**SFB2 (SED5-binding protein 2), Saccharomyces cerevisiae**

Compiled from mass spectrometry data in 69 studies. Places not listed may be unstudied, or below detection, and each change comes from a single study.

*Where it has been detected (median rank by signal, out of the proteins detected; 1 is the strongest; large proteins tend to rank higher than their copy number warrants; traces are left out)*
meiotic cells — rank 560 of 2600 (1 study)
cultured cells — rank 1400 of 3400 (58 studies, middle half 980 to 1700)
colonies — rank 1400 of 2500 (1 study)

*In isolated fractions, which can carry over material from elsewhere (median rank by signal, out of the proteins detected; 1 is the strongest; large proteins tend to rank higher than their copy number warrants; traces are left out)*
cultured cells, crude membranes — rank 540 of 3500 (1 study)
cultured cells, ribosomes — rank 430 of 1900 (1 study)
cultured cells, 24,000 g pellet — rank 690 of 3400 (1 study)
cultured cells, 78,000 g pellet — rank 700 of 2800 (1 study)
cultured cells, mitochondria — rank 840 of 3000 (1 study)
cultured cells, nucleus — rank 990 of 3400 (1 study)
cultured cells, 12,000 g pellet — rank 1100 of 3600 (1 study)

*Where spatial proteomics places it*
Golgi apparatus — yeast cells

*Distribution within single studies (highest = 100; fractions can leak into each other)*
fractions of cultured cells: crude membranes 100, carbonate-washed membranes 64, whole 42, ER membranes, Rtn1 immunoisolation 22
fractions of cultured cells: 24,000 g pellet 100, 78,000 g pellet 73, 12,000 g pellet 62, 3,000 g pellet 35, down to cytosol 1

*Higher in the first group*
tunicamycin (4 h) vs untreated, in wild-type Saccharomyces cerevisiae cells grown in SCD medium: 2.5× (n=4)
tunicamycin (4 h) vs untreated, in rpn4 deletion cells, in wild-type Saccharomyces cerevisiae cells grown in SCD medium: 1.8× (n=4)
37 °C for 60 min vs 25 °C, Hsf1-depleted Msn2/4-deleted cells, in Saccharomyces cerevisiae cells: 2.5× (n=3)
Hsf1 depletion with Msn2/Msn4 deletion vs wild type, at 37 °C for 60 min, in Saccharomyces cerevisiae cells: 3.1× (n=3)
8 mM DTT (2 h) vs untreated, in whole-cell homogenate of Saccharomyces cerevisiae (strain SSY122) cells grown in SCD medium: 2.1× (n=3)
2 ug/ml tunicamycin (3 h) vs untreated, in whole-cell homogenate of Saccharomyces cerevisiae (strain SSY122) cells grown in SCD medium: 2.3× (n=3)

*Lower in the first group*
42 °C for 30 min vs 25 °C, in soluble fraction of Saccharomyces cerevisiae cultures: 17× (n=6)
nitrogen limitation (C/N 30) vs carbon limitation, in Saccharomyces cerevisiae chemostat cultures at dilution rate 0.2 per hour: 1.3× (n=2)
nitrogen limitation (C/N 50) vs carbon limitation, in Saccharomyces cerevisiae chemostat cultures at dilution rate 0.2 per hour: 1.4× (n=2)
desiccated and rehydrated soluble fraction vs total lysate, in clarified lysate of Saccharomyces cerevisiae BY4742 cells from log-phase culture: 1.8× (n=3)

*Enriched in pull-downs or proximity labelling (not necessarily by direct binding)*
Mcm4-GFP pull-down vs untagged control, both untreated, in GFP-trap pull-downs from Saccharomyces cerevisiae W303 cells: 4× (n=4)
Mcm4-GFP pull-down vs untagged control, both with MMS, in GFP-trap pull-downs from Saccharomyces cerevisiae W303 cells: 3.5× (n=3)

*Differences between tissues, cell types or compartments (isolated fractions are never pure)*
Elo3-isolated ER membranes vs whole cell lysate, in Saccharomyces cerevisiae cells expressing Elo3 bait grown in SCD complete medium: 1.7× lower (n=3)
Rtn1-isolated ER membranes vs whole cell lysate, in Saccharomyces cerevisiae cells expressing Rtn1 bait grown in SCD complete medium: 1.9× lower (n=3)

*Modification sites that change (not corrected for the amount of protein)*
S51 phosphorylation (P53953): heat shock vs exponential growth, both untreated, in Saccharomyces cerevisiae cells grown in SD medium: 4.9× lower (n=3)
S51 phosphorylation (P53953): starvation vs exponential growth, in Saccharomyces cerevisiae BY4741 cells: 3.1× higher (n=2)